Dmel\CG31705 (BcDNA.GH07269), Drosophila melanogaster

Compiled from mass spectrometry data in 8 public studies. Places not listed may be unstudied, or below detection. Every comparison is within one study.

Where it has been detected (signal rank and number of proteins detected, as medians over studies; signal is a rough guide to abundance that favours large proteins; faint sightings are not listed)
prepupa  rank 790 of 6900 (1 study)
larva  rank 1500 of 5100 (2 studies, 1400 to 1600)
head  rank 1600 of 5300 (3 studies, 1300 to 1800)

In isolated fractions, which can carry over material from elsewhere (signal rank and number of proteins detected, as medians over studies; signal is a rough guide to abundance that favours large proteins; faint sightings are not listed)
S2 cells, lipid droplets  rank 1200 of 4100 (1 study)

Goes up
P. entomophila infection (16 h) vs uninfected, in dissected guts of adult male Drosophila melanogaster: quantified only in male 16 h infected (n=5)

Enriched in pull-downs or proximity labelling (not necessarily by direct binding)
Golgi Mgat2-TurboID vs lacZ control without TurboID, in biotinylated proteins pulled down from larval hemolymph of Drosophila melanogaster expressing a biotin ligase in the fat body: 35x (n=3)
ER BirA*G3-ER vs lacZ control without TurboID, in biotinylated proteins pulled down from larval hemolymph of Drosophila melanogaster expressing a biotin ligase in the fat body: 6.1x (n=3)
Golgi Mgat2-TurboID vs cytosolic V5-TurboID, in biotinylated proteins pulled down from larval hemolymph of Drosophila melanogaster expressing a biotin ligase in the fat body: 26x (n=3)